## slc25a6 (ADP/ATP translocase), Danio rerio [B0S730]

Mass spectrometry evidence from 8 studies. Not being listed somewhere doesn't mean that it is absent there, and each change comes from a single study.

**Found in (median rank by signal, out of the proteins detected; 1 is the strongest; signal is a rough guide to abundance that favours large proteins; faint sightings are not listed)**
* larval trunk — rank 220 of 5700 (1 study)
* tectum and habenula — rank 190 of 720 (1 study)
* telencephalon — rank 290 of 700 (1 study)
* medulla oblongata — rank 300 of 580 (1 study)
* eye — rank 1200 of 2700 (1 study)
* embryo — rank 920 of 1500 (1 study)
* larva — rank 1900 of 6000 (1 study)
* sperm — rank 2400 of 4700 (1 study)
* atrium — rank 3600 of 5300 (1 study)

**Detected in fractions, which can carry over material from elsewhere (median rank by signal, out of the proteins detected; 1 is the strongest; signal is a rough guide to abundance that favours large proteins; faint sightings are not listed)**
* brain, myelin — rank 71 of 480 (1 study)